nuoE (NADH-quinone oxidoreductase subunit E), Mycobacterium tuberculosis [P9WIV5]

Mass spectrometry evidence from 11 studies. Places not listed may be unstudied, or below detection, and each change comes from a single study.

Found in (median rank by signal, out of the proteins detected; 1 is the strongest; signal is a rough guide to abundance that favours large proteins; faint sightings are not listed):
• cultured cells [no. 540 of 2100 (10 studies, middle half 370 to 730)]

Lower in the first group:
• DETA/NO (20 h) vs untreated — Mycobacterium tuberculosis H37Rv cultured in Middlebrook 7H9 broth — 2.8× (n=3)
• zinc-limited vs zinc-replete medium — Mycobacterium tuberculosis H37Rv cultures in Sauton's medium — 2.9× (n=3)
• acid stress pH 4.5 vs pH 6.5 — culture filtrate of Mycobacterium tuberculosis clinical isolate S169 cultures — 1.9× (n=3)